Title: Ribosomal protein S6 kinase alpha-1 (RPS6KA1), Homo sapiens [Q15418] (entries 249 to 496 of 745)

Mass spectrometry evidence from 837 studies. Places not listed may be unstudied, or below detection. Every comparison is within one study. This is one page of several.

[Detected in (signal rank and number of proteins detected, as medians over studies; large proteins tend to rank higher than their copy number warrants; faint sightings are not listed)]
- OCI cells: no. 1400 of 2900 (1 study)
- PNT1A cells: no. 1900 of 5300 (1 study)
- Huh7 cells (Homo sapiens with MERS coronavirus): no. 2100 of 6900 (1 study)
- NUGC cells: no. 1200 of 2200 (1 study)
- endometrium: no. 1600 of 4000 (1 study)
- JeKo-1 cells: no. 1900 of 5500 (1 study)
- MDA-MB-415 cells: no. 1700 of 4000 (1 study)
- pancreatic stellate cells: no. 1700 of 4200 (1 study)
- sperm: no. 1900 of 5000 (4 studies, 1100 to 3300)
- prostate cancer organoids: no. 2200 of 7100 (1 study)
- HCT116 cells: no. 2000 of 5600 (28 studies, middle half 1700 to 2300)
- cerebellum: no. 1600 of 3800 (3 studies, 1200 to 1700)
- memory T cells: no. 2000 of 5500 (1 study)
- embryonic stem cells: no. 2300 of 7200 (5 studies, 1100 to 2400)
- CaOV3 cells: no. 1900 of 5000 (1 study)
- ovarian carcinoma: no. 1800 of 4400 (1 study)
- gastric cancer cell lines: no. 2300 of 7500 (1 study)
- U2OS cells: no. 2200 of 6600 (13 studies, middle half 1400 to 2800)
- podocytes: no. 1400 of 2700 (2 studies, 1000 to 1800)
- RPTEC/TERT1 cells: no. 1700 of 4000 (1 study)
- gingival crevicular fluid (Homo sapiens with microbial community): no. 1400 of 2500 (1 study)
- OVSAHO cells: no. 1900 of 5000 (1 study)
- MCF-7 cells: no. 2300 of 6600 (17 studies, middle half 1900 to 2900)
- induced pluripotent stem cells: no. 2400 of 7700 (15 studies, middle half 1700 to 2900)
- mesenchymal stem cells: no. 2400 of 7500 (1 study)
- A375 cells: no. 2200 of 6000 (12 studies, middle half 1600 to 2500)
- DAOY cells: no. 2300 of 7000 (1 study)
- trophectoderm-like cells: no. 2600 of 8600 (1 study)
- tumor: no. 2200 of 6200 (1 study)
- MIA PaCa-2 cells: no. 2200 of 6100 (7 studies, 1600 to 3800)
- colorectal tumor: no. 2000 of 5100 (4 studies, 1200 to 3900)
- SNU-423 cells: no. 2300 of 6600 (1 study)
- BEAS-2B cells: no. 2000 of 5100 (2 studies, 1500 to 2600)
- NCI-H1975 cells: no. 2100 of 5500 (2 studies, 1900 to 2300)
- HepAD38 cells: no. 1900 of 4400 (1 study)
- iPSC-derived dopaminergic neurons: no. 2700 of 8800 (1 study)
- leukemic stem/progenitor cells: no. 2500 of 7800 (1 study)
- organotypic epidermis: no. 2400 of 6700 (1 study)
- lung: no. 2100 of 5300 (6 studies, 160 to 2500)
- iPSC-derived myoblasts: no. 2200 of 5700 (1 study)
- HFFF-TERT fibroblasts (Homo sapiens with Human betaherpesvirus 5): no. 2400 of 7000 (2 studies, 2000 to 2800)
- 2102Ep cells: no. 1600 of 3200 (1 study)
- ChiPS4 cells: no. 1800 of 3900 (1 study)
- adipose tissue mast cells: no. 1600 of 3000 (1 study)
- LM2 cells: no. 2500 of 7400 (1 study)
- low-grade serous ovarian cancer cells: no. 1700 of 3400 (1 study)
- 451Lu cells: no. 1900 of 4000 (1 study)
- LPS141 cells: no. 2400 of 6600 (1 study)
- H9 embryonic stem cells: no. 2000 of 4600 (1 study)
- blood: no. 1700 of 3400 (1 study)
- peripheral blood AML blasts: no. 2200 of 5500 (1 study)
- prostate tumor orthograft (Homo sapiens with Mus musculus): no. 1600 of 3000 (1 study)
- iPSC-derived neuronal cells: no. 2600 of 7600 (1 study)
- AML blasts: no. 2300 of 5800 (2 studies, 2200 to 2400)
- craniopharyngioma: no. 1800 of 3600 (1 study)
- dermal microvascular endothelial cells: no. 2500 of 6700 (2 studies, 2400 to 2500)
- pancreatic tumor: no. 2700 of 8200 (2 studies, 2600 to 2900)
- Caco-2 cells (Homo sapiens with Severe acute respiratory syndrome coronavirus 2): no. 2200 of 5100 (4 studies, 930 to 2800)
- HK-2 cells: no. 2100 of 4600 (2 studies, 1000 to 3100)
- lymphoma cell lines: no. 2900 of 9100 (1 study)
- retinal pigment epithelium: no. 2600 of 7100 (1 study)
- lentoid bodies: no. 2900 of 8700 (1 study)
- AGS cells: no. 2300 of 5300 (3 studies, 2100 to 3000)
- adrenal gland: no. 2500 of 6300 (3 studies, 1900 to 4600)
- lung tumor: no. 2100 of 4700 (5 studies, 2000 to 4600)
- HGEK-16 gingival keratinocytes (Homo sapiens with Aggregatibacter aphrophilus): no. 1800 of 3300 (1 study)
- SeAx cells: no. 1900 of 3500 (1 study)
- HGEK-16 gingival keratinocytes (Homo sapiens with Aggregatibacter aphrophilus with Aggregatibacter actinomycetemcomitans): no. 1800 of 3300 (1 study)
- ERα-CALUX cells: no. 2200 of 4700 (1 study)
- DU145 cells: no. 2500 of 6200 (2 studies, 1600 to 3400)
- UPMM3 cells: no. 1800 of 3200 (1 study)
- HGEK-16 gingival keratinocytes: no. 1800 of 3100 (1 study)
- naive T cells: no. 2400 of 5400 (1 study)
- T47D cells: no. 2400 of 5600 (5 studies, 1600 to 3200)
- kidney: no. 2000 of 3900 (5 studies, 1600 to 2000)
- skeletal muscle: no. 1900 of 3500 (2 studies, 1400 to 2400)
- HepaRG cells: no. 1600 of 2400 (1 study)
- HepG2 cells: no. 2600 of 6700 (17 studies, middle half 2100 to 3300)
- OVCAR-3 cells: no. 3000 of 8700 (2 studies, 2200 to 3800)
- HAP1 cells: no. 2700 of 7100 (10 studies, middle half 1900 to 3300)
- LX-2 cells: no. 2800 of 7300 (2 studies, 2000 to 3500)
- testis: no. 2500 of 5700 (1 study)
- BT-474 cells: no. 2500 of 5800 (4 studies, 1000 to 3700)
- iPS cells: no. 2100 of 4300 (3 studies, 1600 to 3800)
- ABC-1 cells: no. 1900 of 3300 (1 study)
- cerebral organoids: no. 2800 of 7200 (4 studies, 1300 to 4200)
- neural stem cell spheroids: no. 1700 of 2600 (1 study)
- peripheral blood leukocytes: no. 2100 of 4100 (1 study)
- platelets: no. 2000 of 3800 (2 studies, 1900 to 2200)
- epidermis of skin equivalent: no. 2000 of 3700 (1 study)
- CD3+ T cells: no. 1800 of 3100 (1 study)
- liver metastasis: no. 2800 of 7000 (1 study)
- iPSC-derived neurons: no. 3000 of 8100 (3 studies, 2900 to 3400)
- HEK293 cells: no. 2700 of 6900 (31 studies, middle half 1900 to 3800)
- HMEC-1 cells: no. 1900 of 3300 (1 study)
- N/TERT-1 keratinocytes: no. 2800 of 6900 (1 study)
- CD8+ T cell clones: no. 1800 of 2800 (1 study)
- A549 cells (Homo sapiens with Simian adenovirus Y25 with Severe acute respiratory syndrome coronavirus 2): no. 2700 of 6400 (1 study)
- Huh7 cells (Homo sapiens with Severe acute respiratory syndrome coronavirus 2): no. 2600 of 5900 (2 studies, 1000 to 4100)
- metastatic pancreatic ductal adenocarcinoma tumor: no. 2800 of 7000 (1 study)
- skin mast cells: no. 1800 of 2900 (1 study)
- mobilized peripheral blood CD34+ cells: no. 3000 of 8300 (1 study)
- 293T cells: no. 2900 of 7600 (1 study)
- tonsil: no. 2000 of 3600 (2 studies, 1200 to 2800)
- SK-BR-3 cells: no. 2500 of 5700 (2 studies, 1600 to 3500)
- HGEK-16 gingival keratinocytes (Homo sapiens with Aggregatibacter actinomycetemcomitans): no. 1900 of 3300 (1 study)
- KCNR cells: no. 3100 of 8700 (1 study)
- Huh1 cells: no. 2600 of 5900 (2 studies, 1300 to 3900)
- MDA-MB-231 cells: no. 2500 of 5600 (23 studies, middle half 1900 to 2800)
- HFE145 cells: no. 1700 of 2400 (1 study)
- OE33 cells: no. 2300 of 4600 (2 studies, 2200 to 2400)
- induced regulatory T cells: no. 2000 of 3500 (1 study)
- 293T cells (Homo sapiens with Severe acute respiratory syndrome coronavirus 2): no. 3000 of 7600 (1 study)
- Ewing sarcoma cells: no. 2900 of 7300 (1 study)
- activated CD4+ T cells: no. 2000 of 3400 (1 study)
- acute myeloid leukemia cells: no. 2200 of 4300 (1 study)
- SH-SY5Y cells: no. 3100 of 8400 (9 studies, middle half 2400 to 4600)
- BE(2)-C cells: no. 2900 of 7400 (1 study)
- MKN45 cells: no. 1700 of 2400 (1 study)
- PANC-1 cells: no. 2800 of 6600 (5 studies, 850 to 4000)
- mammary xenograft tumor (Homo sapiens with Mus musculus): no. 3100 of 8100 (1 study)
- skin organoid epidermis: no. 2900 of 7100 (1 study)
- BLM cells: no. 3100 of 7700 (1 study)
- esophageal epithelium: no. 1700 of 2500 (1 study)
- medulla oblongata: no. 1900 of 2900 (1 study)
- liver spheroids: no. 2700 of 5900 (1 study)
- colorectal adenoma: no. 2500 of 5200 (2 studies, 2000 to 3000)
- HMC3 cells: no. 3100 of 8100 (2 studies, 1200 to 5100)
- Hep3B2.1-7 cells: no. 2900 of 6600 (1 study)
- SK-N-BE(2) cells: no. 3100 of 7600 (1 study)
- Huh7 cells: no. 3100 of 7600 (7 studies, 2100 to 4600)
- HLE-B3 cells: no. 2400 of 4600 (1 study)
- WM239A cells: no. 3000 of 7200 (1 study)
- fibroblasts (Homo sapiens with Human betaherpesvirus 5): no. 2900 of 6900 (1 study)
- T-ALL cells: no. 3100 of 7500 (1 study)
- MOLT-16 cells: no. 2100 of 3400 (1 study)
- perirhinal cortex: no. 2500 of 4900 (1 study)
- prefrontal cortex: no. 3300 of 8500 (1 study)
- glioma stem cells: no. 3300 of 8500 (2 studies)
- chronic lymphocytic leukemia cells: no. 2100 of 3400 (2 studies, 1700 to 2500)
- T cells: no. 2500 of 4800 (4 studies, 2300 to 3000)
- 3D bone model: no. 2100 of 3300 (1 study)
- pelvis: no. 2700 of 5400 (1 study)
- circulating osteoprogenitor cells: no. 1900 of 2900 (1 study)
- pancreatic stroma: no. 2700 of 5300 (1 study)
- iPSC-derived cardiomyocytes: no. 3400 of 8600 (2 studies, 3000 to 3900)
- MDA-MB-231-LM2 cells: no. 2800 of 5600 (1 study)
- placenta barrier model: no. 3100 of 7000 (1 study)
- NCI-H2030 cells: no. 2800 of 5600 (2 studies, 2500 to 3100)
- VL-17A cells: no. 2900 of 6100 (1 study)
- brain: no. 2500 of 4300 (2 studies, 2200 to 2700)
- embryoid bodies: no. 3200 of 7200 (1 study)
- cardiac organoids: no. 3100 of 6600 (1 study)
- VCaP cells: no. 3000 of 6300 (2 studies, 2800 to 3200)
- Flp-In T-REx 293 cells: no. 3400 of 8300 (1 study)
- HEK293T cells: no. 2900 of 5800 (29 studies, middle half 2200 to 3400)
- LOUCY cells: no. 2300 of 3600 (1 study)
- anterior lens capsule: no. 2800 of 5500 (1 study)
- diffuse intrinsic pontine glioma cells: no. 2300 of 3800 (1 study)
- breast tumor: no. 2600 of 4900 (3 studies, 2600 to 2700)
- A549 cells: no. 3200 of 6900 (19 studies, middle half 2500 to 3800)
- regulatory T cells: no. 2100 of 3100 (1 study)
- spleen: no. 2200 of 3200 (1 study)
- skin tumor: no. 3100 of 6500 (1 study)
- CD4+ CAR-T cells: no. 2700 of 5100 (1 study)
- NCI-H929 cells: no. 3600 of 8500 (1 study)
- Ewing sarcoma xenograft tumors (Homo sapiens with Mus musculus): no. 2900 of 5600 (1 study)
- pancreas: no. 3100 of 6200 (3 studies, 2500 to 4000)
- glioblastoma stem cells: no. 2300 of 3400 (1 study)
- MM.1S cells: no. 3100 of 6400 (6 studies, 770 to 4500)
- NCI-H838 cells: no. 2200 of 3100 (1 study)
- HSB-2 cells: no. 2200 of 3300 (1 study)
- H4 neuroglioma cells: no. 2300 of 3500 (1 study)
- MCF7-TR cells: no. 2200 of 3100 (1 study)
- HPAF-II cells: no. 2400 of 3800 (2 studies, 1900 to 3000)
- U251 cells: no. 3200 of 6600 (2 studies, 2800 to 3600)
- CD34+ bone marrow cells: no. 2600 of 4100 (1 study)
- ARPE-19 cells: no. 3200 of 6600 (2 studies, 3000 to 3500)
- AC16 cells: no. 3200 of 6500 (2 studies, 2500 to 4000)
- Huh7 cells (Homo sapiens with SARS coronavirus): no. 3200 of 6500 (1 study)
- thyroid gland: no. 2600 of 4100 (2 studies)
- high-grade glioma: no. 2700 of 4600 (1 study)
- liver: no. 2800 of 4700 (8 studies, middle half 2500 to 3000)
- H1299 cells: no. 3500 of 7500 (2 studies, 2300 to 4700)
- neural progenitor cells: no. 3500 of 7300 (3 studies, 2800 to 4400)
- HK-2 cells (Homo sapiens with Severe acute respiratory syndrome coronavirus 2): no. 2700 of 4300 (1 study)
- tumor-associated macrophages: no. 2800 of 4700 (2 studies, 1300 to 4300)
- HCC1937 cells: no. 2600 of 4100 (1 study)
- honeycomb cyst airway: no. 2400 of 3500 (1 study)
- skull bone marrow: no. 2700 of 4300 (1 study)
- induced neurons: no. 3600 of 7600 (3 studies, 1800 to 4400)
- MAST109 cells: no. 3800 of 8700 (1 study)
- A2780 cells: no. 3500 of 7300 (3 studies, 3100 to 5100)
- MelJuSo cells: no. 3400 of 6700 (1 study)
- CD8+ CAR-T cells: no. 3300 of 6400 (1 study)
- Mast97 cells: no. 3900 of 8700 (1 study)
- white matter: no. 3500 of 6900 (1 study)
- brain organoids (Homo sapiens with Oropouche virus): no. 3000 of 5200 (1 study)
- CuFi-5 cells: no. 2500 of 3700 (1 study)
- pancreatic cancer cells: no. 3600 of 7000 (2 studies, 2100 to 5000)
- KMS-34 cells: no. 2900 of 4700 (1 study)
- telencephalic organoids: no. 3300 of 5900 (1 study)
- articular chondrocytes: no. 3600 of 7200 (1 study)
- HCCLM3 cells: no. 3300 of 5800 (1 study)
- GSC456 glioblastoma stem cells: no. 3600 of 7000 (1 study)
- intermediate monocytes: no. 2800 of 4100 (1 study)
- ES-2 cells: no. 3000 of 4800 (1 study)
- H460 cells: no. 3500 of 6500 (1 study)
- skin: no. 3100 of 5200 (3 studies, 660 to 3300)
- A1847 cells: no. 2900 of 4400 (1 study)
- iPSC-derived cardiomyocyte differentiation culture: no. 2900 of 4400 (1 study)
- PSN1 cells: no. 4100 of 8900 (1 study)
- fibroblasts (Homo sapiens with human cytomegalovirus): no. 3600 of 6600 (1 study)
- fibroblasts: no. 3700 of 7000 (2 studies, 3500 to 3800)
- patient-derived glioblastoma cells: no. 2800 of 4100 (1 study)
- QBI-293 cells: no. 3700 of 7000 (1 study)
- bone marrow mesenchymal stem cells: no. 3700 of 7100 (1 study)
- hippocampus: no. 3000 of 4800 (1 study)
- bladder cancer cell lines: no. 3100 of 4900 (1 study)
- A549 cells (Homo sapiens with Influenza A virus): no. 3700 of 7100 (4 studies, 3100 to 4400)
- HEK293 Flp-In cells: no. 4100 of 8400 (1 study)
- HT-1080 cells: no. 4100 of 8500 (2 studies, 3700 to 4500)
- fibroblasts (Homo sapiens with Murine respirovirus): no. 3800 of 7300 (1 study)
- osteoblasts: no. 3700 of 7100 (1 study)
- induced hepatocytes: no. 3400 of 5900 (1 study)
- A549-hACE2 cells (Homo sapiens with Severe acute respiratory syndrome coronavirus 2): no. 3700 of 6700 (1 study)
- cortical organoids: no. 3100 of 4900 (3 studies, 2300 to 3400)
- head and neck squamous cell carcinoma tumor: no. 4300 of 9200 (1 study)
- A549-hACE2 cells: no. 3700 of 6700 (1 study)
- MFM223 and MDA-MB-231 cells: no. 3800 of 6900 (1 study)
- hTERT RPE-1 cells: no. 4000 of 7800 (2 studies, 3800 to 4300)
- iPSC-derived retinal pigment epithelium: no. 4000 of 7600 (1 study)
- CA1 region of hippocampus: no. 3400 of 5300 (1 study)
- pericytes: no. 3800 of 6500 (1 study)
- HPNE cells: no. 3300 of 4900 (1 study)
- Flp-In 293 cells: no. 4100 of 7700 (1 study)
- pluripotent stem cells: no. 3500 of 5600 (1 study)
- iPSC-derived neural cells: no. 4300 of 8300 (1 study)
- midbrain organoids: no. 3800 of 6300 (1 study)
- HEK293T cells (Homo sapiens with Severe acute respiratory syndrome coronavirus 2): no. 3500 of 5200 (1 study)
- pericytes (Homo sapiens with Severe acute respiratory syndrome coronavirus 2): no. 3900 of 6500 (1 study)
- HFFF2 cells: no. 4000 of 6700 (1 study)
- neural stem cells: no. 4500 of 8400 (2 studies, 4400 to 4600)
- pericytes (Homo sapiens with Human immunodeficiency virus 1 with Severe acute respiratory syndrome coronavirus 2): no. 3900 of 6500 (1 study)
- Calu-3 cells: no. 4200 of 7400 (2 studies, 3400 to 5000)
- MOLT-4 cells: no. 3900 of 6100 (1 study)
- A549-ACE2 cells (Homo sapiens with Severe acute respiratory syndrome-related coronavirus): no. 3700 of 5700 (1 study)
- breast: no. 4000 of 6600 (2 studies, 3000 to 5100)